## Pseudomonas aeruginosa PA2040 (Probable glutamine synthetase)

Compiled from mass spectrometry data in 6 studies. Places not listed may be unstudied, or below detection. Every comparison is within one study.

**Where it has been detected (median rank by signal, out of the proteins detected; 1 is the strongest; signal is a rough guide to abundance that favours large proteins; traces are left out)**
• cultured cells (Pseudomonas aeruginosa with Pseudomonas phage phiKZ)	#990 of 3300 (1 study)
• cultured cells	#1200 of 3100 (6 studies, 820 to 1900)

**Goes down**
• Pseudomonas aeruginosa PAO1 cells; 10 µM D3 vs DMSO: 1.7x (n=4)